# HEBP2, Heme-binding protein 2 in Macaca mulatta [F7H872]

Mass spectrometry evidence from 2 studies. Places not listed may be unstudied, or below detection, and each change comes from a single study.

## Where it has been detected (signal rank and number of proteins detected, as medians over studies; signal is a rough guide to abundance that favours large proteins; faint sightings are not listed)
• skin of back | no. 1200 of 5300 (1 study)
• fallopian tube | no. 1800 of 6400 (1 study)
• thyroid gland | no. 1600 of 5000 (1 study)
• adrenal gland | no. 2000 of 7100 (1 study)
• uterus | no. 1600 of 4800 (1 study)
• aortic arch | no. 1700 of 4800 (1 study)
• heart | no. 1400 of 3300 (1 study)
• duodenum | no. 1900 of 5900 (1 study)
• facial skin | no. 1500 of 3400 (1 study)
• carotid artery | no. 1800 of 4500 (1 study)
• cecum | no. 2300 of 6500 (1 study)
• thymus | no. 2400 of 6800 (1 study)
• ileocecum | no. 2100 of 5300 (1 study)
• stomach | no. 2400 of 6600 (1 study)
• pancreas | no. 2400 of 5300 (1 study)
• spleen | no. 2700 of 6400 (1 study)
• femoral artery | no. 2000 of 3500 (1 study)
• lung | no. 3000 of 6200 (1 study)
• liver | no. 2700 of 4900 (1 study)
• pituitary gland | no. 3500 of 7200 (1 study)
• ovary | no. 2700 of 4400 (1 study)
• kidney | no. 3200 of 5900 (1 study)

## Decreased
• gestation day 135 vs day 110, in albumin-depleted amniotic fluid from pregnant rhesus macaques: 1.3x (n=7)